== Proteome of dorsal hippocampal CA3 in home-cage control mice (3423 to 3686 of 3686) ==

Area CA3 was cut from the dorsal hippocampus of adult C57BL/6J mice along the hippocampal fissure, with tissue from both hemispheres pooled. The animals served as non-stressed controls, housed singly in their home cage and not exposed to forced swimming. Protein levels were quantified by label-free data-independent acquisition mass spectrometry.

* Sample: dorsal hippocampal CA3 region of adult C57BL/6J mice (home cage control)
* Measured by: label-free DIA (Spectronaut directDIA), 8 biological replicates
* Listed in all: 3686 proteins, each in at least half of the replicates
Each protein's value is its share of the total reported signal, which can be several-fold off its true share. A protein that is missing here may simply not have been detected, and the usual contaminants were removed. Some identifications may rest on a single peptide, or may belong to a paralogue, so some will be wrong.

* Ccdc88a – Girdin	7.3 ppm
* Cherp – Calcium homeostasis endoplasmic reticulum protein	7.3 ppm
* Trip12 – E3 ubiquitin-protein ligase TRIP12	7.3 ppm
* Top2b – DNA topoisomerase 2-beta	7.3 ppm
* Pnpla8 – Calcium-independent phospholipase A2-gamma	7.3 ppm
* Umps – Uridine 5'-monophosphate synthase	7.3 ppm
* Lzts1 – Leucine zipper putative tumor suppressor 1	7.3 ppm, found in 6 of 8
* Otud7b – OTU domain-containing protein 7B	7.3 ppm
* Kcnd3 – A-type voltage-gated potassium channel KCND3	7.3 ppm
* Lcp1 – Plastin-2	7.2 ppm
* Elfn1 – Protein ELFN1	7.2 ppm
* Syap1 – Synapse-associated protein 1	7.2 ppm
* Rbbp7 – Histone-binding protein RBBP7	7.2 ppm
* Mavs – Mitochondrial antiviral-signaling protein	7.2 ppm
* Snrk – SNF-related serine/threonine-protein kinase	7.2 ppm
* Znf512 – Zinc finger protein 512	7.2 ppm
* Cnot7 – CCR4-NOT transcription complex subunit 7	7.2 ppm
* Ptrhd1 – Putative peptidyl-tRNA hydrolase PTRHD1	7.2 ppm, found in 6 of 8
* Otud7a – OTU domain-containing protein 7A	7.2 ppm, found in 7 of 8
* Eml4 – Echinoderm microtubule-associated protein-like 4	7.1 ppm, found in 7 of 8
* Prrc1 – Protein PRRC1	7.1 ppm, found in 7 of 8
* Crhbp – Corticotropin-releasing factor-binding protein	7.1 ppm, found in 7 of 8
* Htatsf1 – 17S U2 SnRNP complex component HTATSF1	7.1 ppm, found in 7 of 8
* S100a1 – Protein S100-A1	7.1 ppm
* Ntng1 – Netrin-G1	7.1 ppm
* Yod1 – Ubiquitin thioesterase OTU1	7 ppm, found in 7 of 8
* Grid1 – Glutamate receptor ionotropic, delta-1	6.9 ppm
* Dcc – Netrin receptor DCC	6.9 ppm, found in 6 of 8
* Gfra1 – GDNF family receptor alpha-1	6.9 ppm
* Tspyl4 – Testis-specific Y-encoded-like protein 4	6.9 ppm
* Wdr45b – WD repeat domain phosphoinositide-interacting protein 3	6.9 ppm, found in 7 of 8
* Rusf1 – RUS family member 1	6.8 ppm, found in 7 of 8
* Diaph2 – Protein diaphanous homolog 2	6.8 ppm
* Fgb – Fibrinogen beta chain	6.7 ppm
* Scfd2 – Sec1 family domain-containing protein 2	6.7 ppm
* Spred1 – Sprouty-related, EVH1 domain-containing protein 1	6.7 ppm
* Prkra – Interferon-inducible double-stranded RNA-dependent protein kinase activator A	6.7 ppm, found in 6 of 8
* Ccdc51 – Mitochondrial potassium channel	6.7 ppm
* Myh11 – Myosin-11	6.6 ppm
* Ranbp6 – Ran-binding protein 6	6.6 ppm
* Vps35l – VPS35 endosomal protein-sorting factor-like	6.6 ppm
* Exoc6 – Exocyst complex component 6	6.6 ppm
* Mrpl38 – Large ribosomal subunit protein mL38	6.6 ppm, found in 7 of 8
* Mbd3 – Methyl-CpG-binding domain protein 3	6.6 ppm
* Naa25 – N-alpha-acetyltransferase 25, NatB auxiliary subunit	6.6 ppm
* Yme1l1 – ATP-dependent zinc metalloprotease YME1L1	6.5 ppm
* Osgep – tRNA N6-adenosine threonylcarbamoyltransferase	6.5 ppm, found in 7 of 8
* Stx4 – Syntaxin-4	6.5 ppm, found in 7 of 8
* Cavin1 – Caveolae-associated protein 1	6.4 ppm
* Rars2 – Probable arginine--tRNA ligase, mitochondrial	6.4 ppm
* Commd5 – COMM domain-containing protein 5	6.4 ppm
* Hmgn5 – High mobility group nucleosome-binding domain-containing protein 5	6.3 ppm, found in 6 of 8
* Zzef1 – Zinc finger ZZ-type and EF-hand domain-containing protein 1	6.3 ppm
* Agrn – Agrin	6.3 ppm
* Spon1 – Spondin-1	6.3 ppm
* Dock7 – Dedicator of cytokinesis protein 7	6.2 ppm, found in 7 of 8
* Iqcb1 – IQ calmodulin-binding motif-containing protein 1	6.2 ppm, found in 7 of 8
* Ubr3 – E3 ubiquitin-protein ligase UBR3	6.2 ppm
* Erlin1 – Erlin-1	6.1 ppm, found in 7 of 8
* Sdhaf2 – Succinate dehydrogenase assembly factor 2, mitochondrial	6.1 ppm, found in 7 of 8
* Ncbp1 – Nuclear cap-binding protein subunit 1	6.1 ppm, found in 6 of 8
* Bcam – Basal cell adhesion molecule	6.1 ppm
* Flnb – Filamin-B	6 ppm, found in 7 of 8
* Tenm3 – Teneurin-3	6 ppm
* Mid1ip1 – Mid1-interacting protein 1	5.9 ppm
* Lypd1 – Ly6/PLAUR domain-containing protein 1	5.9 ppm, found in 6 of 8
* Vti1a – Vesicle transport through interaction with t-SNAREs homolog 1A	5.9 ppm, found in 5 of 8
* Akap12 – A-kinase anchor protein 12	5.9 ppm
* Adcy2 – Adenylate cyclase type 2	5.9 ppm, found in 7 of 8
* Egfr – Epidermal growth factor receptor	5.8 ppm
* Ift22 – Intraflagellar transport protein 22 homolog	5.8 ppm, found in 7 of 8
* Hspg2 – Basement membrane-specific heparan sulfate proteoglycan core protein	5.7 ppm
* Fam120b – Constitutive coactivator of peroxisome proliferator-activated receptor gamma	5.7 ppm
* Nup210 – Nuclear pore membrane glycoprotein 210	5.7 ppm
* Kcnb1 – Potassium voltage-gated channel subfamily B member 1	5.7 ppm, found in 6 of 8
* Thsd7a – Thrombospondin type-1 domain-containing protein 7A	5.7 ppm
* Shisa9 – Protein shisa-9	5.7 ppm, found in 4 of 8
* Bud31 – Protein BUD31 homolog	5.6 ppm, found in 7 of 8
* Nhp2 – H/ACA ribonucleoprotein complex subunit 2	5.6 ppm
* Vps41 – Vacuolar protein sorting-associated protein 41 homolog	5.6 ppm, found in 5 of 8
* Mrps35 – Small ribosomal subunit protein mS35	5.6 ppm
* Cptp – Ceramide-1-phosphate transfer protein	5.6 ppm, found in 7 of 8
* Pnpla6 – Patatin-like phospholipase domain-containing protein 6	5.6 ppm, found in 5 of 8
* Chd4 – Chromodomain-helicase-DNA-binding protein 4	5.6 ppm
* Bsdc1 – BSD domain-containing protein 1	5.6 ppm
* Usp39 – Ubiquitin carboxyl-terminal hydrolase 39	5.6 ppm
* Necab1 – N-terminal EF-hand calcium-binding protein 1	5.6 ppm
* Fbxl20 – F-box/LRR-repeat protein 20	5.5 ppm, found in 4 of 8
* Mybbp1a – Myb-binding protein 1A	5.5 ppm
* Ears2 – Nondiscriminating glutamyl-tRNA synthetase EARS2, mitochondrial	5.5 ppm, found in 5 of 8
* Smcr8 – Guanine nucleotide exchange protein SMCR8	5.5 ppm, found in 7 of 8
* Arhgef25 – Rho guanine nucleotide exchange factor 25	5.5 ppm
* Nap1l5 – Nucleosome assembly protein 1-like 5	5.5 ppm
* Abcb9 – ABC-type oligopeptide transporter ABCB9	5.4 ppm
* Fam163b – Protein FAM163B	5.4 ppm, found in 5 of 8
* Olfm2 – Noelin-2	5.3 ppm, found in 7 of 8
* Sec24a – Protein transport protein Sec24A	5.3 ppm, found in 7 of 8
* Slitrk3 – SLIT and NTRK-like protein 3	5.3 ppm
* Hdac2 – Histone deacetylase 2	5.3 ppm
* Nup155 – Nuclear pore complex protein Nup155	5.2 ppm
* Smarca2 – SWI/SNF-related matrix-associated actin-dependent regulator of chromatin subfamily A member 2	5.2 ppm, found in 4 of 8
* Slc23a2 – Solute carrier family 23 member 2	5.2 ppm
* Tbl1xr1 – F-box-like/WD repeat-containing protein TBL1XR1	5.2 ppm
* Nanp – N-acylneuraminate-9-phosphatase	5.2 ppm
* Ccdc91 – Coiled-coil domain-containing protein 91	5.2 ppm
* Carmil1 – F-actin-uncapping protein LRRC16A	5.1 ppm
* Pex5 – Peroxisomal targeting signal 1 receptor	5.1 ppm, found in 7 of 8
* Rmc1 – Regulator of MON1-CCZ1 complex	5.1 ppm
* Cdkn2aip – CDKN2A-interacting protein	5.1 ppm, found in 7 of 8
* Hecw2 – E3 ubiquitin-protein ligase HECW2	5.1 ppm
* Nudcd1 – NudC domain-containing protein 1	5.1 ppm, found in 4 of 8
* Gfpt1 – Glutamine--fructose-6-phosphate aminotransferase [isomerizing] 1	5 ppm
* Rprd1a – Regulation of nuclear pre-mRNA domain-containing protein 1A	5 ppm
* Ctu2 – Cytoplasmic tRNA 2-thiolation protein 2	5 ppm, found in 6 of 8
* Cert1 – Ceramide transfer protein	5 ppm, found in 5 of 8
* Lrrc8d – Volume-regulated anion channel subunit LRRC8D	4.9 ppm
* Tns3 – Tensin-3	4.9 ppm
* Cnnm4 – Metal transporter CNNM4	4.9 ppm, found in 7 of 8
* Hdac1 – Histone deacetylase 1	4.9 ppm, found in 7 of 8
* Tars2 – Threonine--tRNA ligase, mitochondrial	4.9 ppm
* Edc3 – Enhancer of mRNA-decapping protein 3	4.9 ppm, found in 7 of 8
* Kifc2 – Kinesin-like protein KIFC2	4.8 ppm, found in 7 of 8
* Serpini1 – Neuroserpin	4.8 ppm, found in 4 of 8
* Usp30 – Ubiquitin carboxyl-terminal hydrolase 30	4.8 ppm, found in 7 of 8
* Dhx29 – ATP-dependent RNA helicase DHX29	4.8 ppm
* Gfra2 – GDNF family receptor alpha-2	4.8 ppm
* Plxna2 – Plexin-A2	4.8 ppm
* Krt8 – Keratin, type II cytoskeletal 8	4.7 ppm
* Sdc3 – Syndecan-3	4.7 ppm
* Smc3 – Structural maintenance of chromosomes protein 3	4.6 ppm
* Zyg11b – Protein zyg-11 homolog B	4.6 ppm
* Slc12a6 – Solute carrier family 12 member 6	4.6 ppm
* Tesc – Calcineurin B homologous protein 3	4.6 ppm, found in 6 of 8
* Lpp – Lipoma-preferred partner homolog	4.5 ppm
* Pds5b – Sister chromatid cohesion protein PDS5 homolog B	4.5 ppm, found in 7 of 8
* Celsr2 – Cadherin EGF LAG seven-pass G-type receptor 2	4.5 ppm
* Tubgcp3 – Gamma-tubulin complex component 3	4.5 ppm, found in 7 of 8
* Nasp – Nuclear autoantigenic sperm protein	4.5 ppm, found in 5 of 8
* Rgs6 – Regulator of G-protein signaling 6	4.4 ppm
* Chga – Chromogranin-A	4.3 ppm
* Abcf3 – ATP-binding cassette sub-family F member 3	4.3 ppm, found in 5 of 8
* Ace – Angiotensin-converting enzyme	4.3 ppm, found in 4 of 8
* Pals1 – Protein PALS1	4.2 ppm, found in 6 of 8
* Ptpn1 – Tyrosine-protein phosphatase non-receptor type 1	4.2 ppm, found in 7 of 8
* Tbce – Tubulin-specific chaperone E	4.2 ppm
* Fundc2 – FUN14 domain-containing protein 2	4.2 ppm, found in 4 of 8
* Pum1 – Pumilio homolog 1	4.1 ppm, found in 6 of 8
* Ampd3 – AMP deaminase 3	4.1 ppm, found in 7 of 8
* Smc1a – Structural maintenance of chromosomes protein 1A	4.1 ppm, found in 7 of 8
* Miga1 – Mitoguardin 1	4.1 ppm, found in 6 of 8
* Anpep – Aminopeptidase N	4.1 ppm
* Zmpste24 – CAAX prenyl protease 1 homolog	4 ppm, found in 5 of 8
* Cpeb4 – Cytoplasmic polyadenylation element-binding protein 4	4 ppm, found in 7 of 8
* Agps – Alkyldihydroxyacetonephosphate synthase, peroxisomal	4 ppm, found in 7 of 8
* Ces1c – Carboxylesterase 1C	4 ppm, found in 7 of 8
* Nup160 – Nuclear pore complex protein Nup160	4 ppm
* Smap – Small acidic protein	4 ppm, found in 6 of 8
* Cutc – Copper homeostasis protein cutC homolog	3.9 ppm, found in 4 of 8
* Scn3b – Sodium channel regulatory subunit beta-3	3.9 ppm, found in 4 of 8
* Apc – Adenomatous polyposis coli protein	3.9 ppm
* Tinagl1 – Tubulointerstitial nephritis antigen-like	3.8 ppm, found in 7 of 8
* Diaph1 – Protein diaphanous homolog 1	3.8 ppm
* Enpp2 – Autotaxin	3.8 ppm
* Cav1 – Caveolin-1	3.8 ppm, found in 6 of 8
* Serpinh1 – Serpin H1	3.7 ppm, found in 6 of 8
* Vasp – Vasodilator-stimulated phosphoprotein	3.7 ppm, found in 7 of 8
* Cdkl5 – Cyclin-dependent kinase-like 5	3.6 ppm
* Zswim8 – Zinc finger SWIM domain-containing protein 8	3.6 ppm, found in 7 of 8
* Maea – E3 ubiquitin-protein transferase MAEA	3.6 ppm, found in 7 of 8
* Matn4 – Matrilin-4	3.6 ppm, found in 5 of 8
* Cog5 – Conserved oligomeric Golgi complex subunit 5	3.5 ppm, found in 4 of 8
* Zng1 – Zinc-regulated GTPase metalloprotein activator 1	3.5 ppm, found in 5 of 8
* Ptbp3 – Polypyrimidine tract-binding protein 3	3.4 ppm, found in 6 of 8
* Faf1 – FAS-associated factor 1	3.4 ppm, found in 7 of 8
* Ubac1 – Ubiquitin-associated domain-containing protein 1	3.4 ppm, found in 6 of 8
* Grsf1 – G-rich sequence factor 1	3.3 ppm, found in 5 of 8
* Atg16l1 – Autophagy-related protein 16-1	3.3 ppm, found in 6 of 8
* Rbmxl1 – RNA binding motif protein, X-linked-like-1	3.3 ppm, found in 5 of 8
* Psmg1 – Proteasome assembly chaperone 1	3.2 ppm
* Rwdd2a – RWD domain-containing protein 2A	3.2 ppm, found in 5 of 8
* Ahi1 – Jouberin	3.2 ppm, found in 6 of 8
* Fga – Fibrinogen alpha chain	3.2 ppm, found in 4 of 8
* Scoc – Short coiled-coil protein	3.1 ppm
* Cpt1a – Carnitine O-palmitoyltransferase 1, liver isoform	3.1 ppm, found in 7 of 8
* Osbpl10 – Oxysterol-binding protein-related protein 10	3 ppm
* Arf2 – ADP-ribosylation factor 2	3 ppm, found in 4 of 8
* Kndc1 – Kinase non-catalytic C-lobe domain-containing protein 1	3 ppm
* Commd1 – COMM domain-containing protein 1	2.9 ppm, found in 5 of 8
* Lrsam1 – E3 ubiquitin-protein ligase LRSAM1	2.9 ppm, found in 7 of 8
* Lrrtm4 – Leucine-rich repeat transmembrane neuronal protein 4	2.9 ppm, found in 5 of 8
* Iqgap1 – Ras GTPase-activating-like protein IQGAP1	2.8 ppm, found in 7 of 8
* Armh3 – Armadillo-like helical domain-containing protein 3	2.8 ppm, found in 7 of 8
* Kif3c – Kinesin-like protein KIF3C	2.8 ppm, found in 6 of 8
* Mlycd – Malonyl-CoA decarboxylase, mitochondrial	2.8 ppm, found in 7 of 8
* Numa1 – Nuclear mitotic apparatus protein 1	2.8 ppm, found in 7 of 8
* Adgra1 – Adhesion G protein-coupled receptor A1	2.8 ppm, found in 6 of 8
* Ppp4c – Serine/threonine-protein phosphatase 4 catalytic subunit	2.8 ppm, found in 5 of 8
* Shc3 – SHC-transforming protein 3	2.8 ppm, found in 7 of 8
* Prrc2c – Protein PRRC2C	2.7 ppm
* Grk3 – G protein-coupled receptor kinase 3	2.7 ppm, found in 6 of 8
* Phka1 – Phosphorylase b kinase regulatory subunit alpha, skeletal muscle isoform	2.7 ppm, found in 5 of 8
* Igsf9b – Protein turtle homolog B	2.7 ppm, found in 5 of 8
* Hmbs – Porphobilinogen deaminase	2.6 ppm, found in 7 of 8
* Smarcd1 – SWI/SNF-related matrix-associated actin-dependent regulator of chromatin subfamily D member 1	2.6 ppm, found in 6 of 8
* Krt18 – Keratin, type I cytoskeletal 18	2.6 ppm, found in 5 of 8
* Elp6 – Elongator complex protein 6	2.6 ppm, found in 6 of 8
* Bcl11b – B-cell lymphoma/leukemia 11B	2.6 ppm, found in 4 of 8
* Clec16a – Protein CLEC16A	2.5 ppm, found in 6 of 8
* C2cd4c – C2 calcium-dependent domain-containing protein 4C	2.5 ppm, found in 5 of 8
* Gucy1a1 – Guanylate cyclase soluble subunit alpha-1	2.5 ppm
* Sap18 – Histone deacetylase complex subunit SAP18	2.5 ppm, found in 5 of 8
* Nt5c1a – Cytosolic 5'-nucleotidase 1A	2.5 ppm, found in 6 of 8
* Sema4a – Semaphorin-4A	2.5 ppm, found in 7 of 8
* Pon2 – Serum paraoxonase/arylesterase 2	2.4 ppm, found in 7 of 8
* Aftph – Aftiphilin	2.4 ppm, found in 5 of 8
* Gale – UDP-glucose 4-epimerase	2.4 ppm, found in 5 of 8
* Hmg20a – High mobility group protein 20A	2.4 ppm, found in 7 of 8
* Samd14 – Sterile alpha motif domain-containing protein 14	2.3 ppm, found in 5 of 8
* Wnk1 – Serine/threonine-protein kinase WNK1	2.2 ppm, found in 4 of 8
* Klc4 – Kinesin light chain 4	2.2 ppm, found in 5 of 8
* Cdc73 – Parafibromin	2.2 ppm
* Ints3 – Integrator complex subunit 3	2.2 ppm, found in 7 of 8
* C2cd5 – C2 domain-containing protein 5	2.2 ppm, found in 7 of 8
* Cntn4 – Contactin-4	2.2 ppm, found in 6 of 8
* Yes1 – Tyrosine-protein kinase Yes	2.2 ppm, found in 6 of 8
* Tpbg – Trophoblast glycoprotein	2.2 ppm, found in 4 of 8
* Tamalin – General receptor for phosphoinositides 1-associated scaffold protein	2.2 ppm, found in 7 of 8
* Rab22a – Ras-related protein Rab-22A	2.2 ppm, found in 4 of 8
* Son – Protein SON	2.2 ppm, found in 6 of 8
* Kcnq3 – Potassium voltage-gated channel subfamily KQT member 3	2.1 ppm, found in 6 of 8
* Washc2 – WASH complex subunit 2	2.1 ppm, found in 7 of 8
* Kcmf1 – E3 ubiquitin-protein ligase KCMF1	2 ppm
* Commd6 – COMM domain-containing protein 6	1.9 ppm, found in 4 of 8
* Abcb1a – ATP-dependent translocase ABCB1	1.9 ppm, found in 5 of 8
* Myo1c – Unconventional myosin-Ic	1.8 ppm, found in 6 of 8
* Cacnb2 – Voltage-dependent L-type calcium channel subunit beta-2	1.8 ppm, found in 5 of 8
* Plrg1 – Pleiotropic regulator 1	1.7 ppm, found in 4 of 8
* Pcsk1 – Neuroendocrine convertase 1	1.7 ppm, found in 6 of 8
* Pnck – Calcium/calmodulin-dependent protein kinase type 1B	1.7 ppm, found in 6 of 8
* Arhgap12 – Rho GTPase-activating protein 12	1.7 ppm, found in 5 of 8
* Ube2q1 – Ubiquitin-conjugating enzyme E2 Q1	1.7 ppm, found in 5 of 8
* Kcnj9 – G protein-activated inward rectifier potassium channel 3	1.6 ppm, found in 5 of 8
* Cds1 – Phosphatidate cytidylyltransferase 1	1.6 ppm, found in 4 of 8
* Camlg – Guided entry of tail-anchored proteins factor CAMLG	1.6 ppm, found in 4 of 8
* Map4k2 – Mitogen-activated protein kinase kinase kinase kinase 2	1.5 ppm, found in 6 of 8
* Custos – Protein CUSTOS	1.4 ppm, found in 6 of 8
* Gabra3 – Gamma-aminobutyric acid receptor subunit alpha-3	1.4 ppm, found in 5 of 8
* Maged1 – Melanoma-associated antigen D1	1.3 ppm, found in 5 of 8
* Cradd – Death domain-containing protein CRADD	1.3 ppm, found in 5 of 8
* Clstn3 – Calsyntenin-3	1.3 ppm, found in 4 of 8
* Ehd2 – EH domain-containing protein 2	1.3 ppm, found in 6 of 8
* Myl9 – Myosin regulatory light polypeptide 9	1.2 ppm, found in 4 of 8
* Plxnd1 – Plexin-D1	1.2 ppm, found in 7 of 8
* Atrx – Transcriptional regulator ATRX	1.1 ppm, found in 4 of 8
* Irf2bpl – Probable E3 ubiquitin-protein ligase IRF2BPL	1.1 ppm, found in 5 of 8
* Prpf6 – Pre-mRNA-processing factor 6	1.1 ppm, found in 4 of 8
* Tgfb1i1 – Transforming growth factor beta-1-induced transcript 1 protein	0.96 ppm, found in 4 of 8
* Nyap2 – Neuronal tyrosine-phosphorylated phosphoinositide-3-kinase adapter 2	0.9 ppm, found in 7 of 8
* Strbp – Spermatid perinuclear RNA-binding protein	0.9 ppm, found in 4 of 8
* Ogfod1 – Prolyl 3-hydroxylase OGFOD1	0.82 ppm, found in 5 of 8
* Ankrd34b – Ankyrin repeat domain-containing protein 34B	0.73 ppm, found in 4 of 8
* U2surp – U2 snRNP-associated SURP motif-containing protein	0.6 ppm, found in 5 of 8
* Itgb2 – Integrin beta-2	0.51 ppm, found in 4 of 8
* Lama1 – Laminin subunit alpha-1	0.28 ppm, found in 4 of 8